Protein disulfide isomerase-like 1-2 (PDIL1-2) in Arabidopsis thaliana

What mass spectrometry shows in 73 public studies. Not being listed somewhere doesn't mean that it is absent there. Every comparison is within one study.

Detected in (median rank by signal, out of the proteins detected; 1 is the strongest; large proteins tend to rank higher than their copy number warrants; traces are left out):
• leaf epidermis (Arabidopsis thaliana with Fusarium graminearum) | no. 120 of 3600 (1 study)
• mature pollen | no. 160 of 3700 (1 study)
• cell suspension culture | no. 180 of 4800 (1 study)
• leaf epidermis | no. 200 of 3700 (1 study)
• embryo | no. 170 of 1900 (1 study)
• dry seed | no. 250 of 2800 (1 study)
• seed | no. 210 of 1400 (3 studies, 180 to 380)
• root | no. 530 of 4800 (7 studies, 310 to 920)
• cultured cells | no. 480 of 3500 (3 studies, 150 to 1200)
• seedling | no. 660 of 3800 (19 studies, middle half 410 to 870)
• leaf trichomes | no. 340 of 940 (1 study)
• whole plant | no. 760 of 4600 (5 studies, 440 to 1100)
• leaf | no. 660 of 2600 (14 studies, middle half 520 to 840)
• seedling (Arabidopsis thaliana with Actinacidiphila cocklensis) | no. 800 of 2400 (1 study)
• seedling (Arabidopsis thaliana with Actinacidiphila bryophytorum) | no. 910 of 2400 (1 study)
• shoot | no. 1300 of 4400 (5 studies, 190 to 1600)
• rosette | no. 1400 of 3800 (3 studies, 1300 to 1400)

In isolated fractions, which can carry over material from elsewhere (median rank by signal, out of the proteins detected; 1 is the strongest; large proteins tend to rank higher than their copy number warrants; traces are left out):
• hypocotyl, cytosol | no. 140 of 2900 (1 study)
• seedling, heat-stable proteome | no. 73 of 650 (1 study)
• germinating seed, heat-stable proteome | no. 74 of 490 (1 study)
• seed, polysomes | no. 290 of 5300 (1 study)
• seed, monosomes | no. 450 of 6300 (1 study)
• hypocotyl, membranes | no. 200 of 910 (1 study)
• chloroplasts | no. 440 of 3700 (1 study)
• leaf, membranes | no. 380 of 2000 (2 studies, 310 to 460)
• leaf, apoplastic fluid | no. 390 of 1300 (1 study)
• leaf apoplast, apoplastic fluid (Arabidopsis thaliana with Albugo laibachii) | no. 530 of 2000 (1 study)
• cotyledon, soluble fraction | no. 510 of 1800 (1 study)
• cell suspension culture, soluble fraction | no. 970 of 6000 (1 study)
• leaf apoplast, apoplastic fluid (Arabidopsis thaliana with Albugo candida) | no. 570 of 2000 (1 study)

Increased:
• rosette leaves of Arabidopsis thaliana Col-0 plants | combined high light and chilling stress (72 h) vs control conditions, in Col-0 | 4.1x (n=3)
• leaves of mature rosette of Arabidopsis thaliana | ciaf1-1 mutant vs wild type Col-0 | 1.5x (n=2)
• leaves of Arabidopsis thaliana | amiNAA10 knockdown vs wild type | 2.5x (n=3)
• leaves of 28-day-old Arabidopsis thaliana plants | pNHP1 line vs wild type | 3.1x (n=3)
• leaves of 28-day-old Arabidopsis thaliana plants | pNHP2 line vs wild type | 3.3x (n=3)
• apoplastic cell wall-associated proteins extracted with CaCl2 from rosettes of Arabidopsis thaliana accession Col-0 | cold acclimation vs non-acclimated | 2.1x (n=4)
• seeds of Arabidopsis thaliana accession Cvi-0 vs seeds of Arabidopsis thaliana accession Col-0 | Cvi-0 vs Col-0, imbibed seeds, monosomal fraction | 3.5x (n=3)
• seedlings of Arabidopsis thaliana Col-0 | 150 mM NaCl for 2 days vs untreated, in Col-0 | 2.2x (n=3)
• 12-day-old Arabidopsis thaliana seedlings | snap33-1 mutant vs wild type | 1.8x (n=3)
• whole Arabidopsis thaliana plants | var1-1 mutant vs wild type, under cold stress at 12 °C | 4.2x (n=3)
• Arabidopsis thaliana plants | nitrogen starvation vs control with nitrogen, in atg7 knockout | 1.6x (n=4)

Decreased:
• Arabidopsis thaliana suspension cell cultures | phosphate vs phosphate-starved | 1.6x (n=4)
• leaves of hydroponically grown Arabidopsis thaliana plants carrying dexamethasone-inducible Agrobacterium ipt (DEX:IPT) | cold (5 °C, 7 days) in the dark vs 20 °C at standard light, both with dexamethasone | 1.6x
• whole seedlings of Arabidopsis thaliana Col-0 grown 3 days in the dark | 48 h white light vs 0 h (etiolated) | 1.7x (n=3)
• whole seedlings of Arabidopsis thaliana Col-0 grown 3 days in the dark | 72 h white light vs 0 h (etiolated) | 1.9x (n=3)
• whole seedlings of Arabidopsis thaliana Col-0 grown 3 days in the dark | 96 h white light vs 0 h (etiolated) | 1.8x (n=3)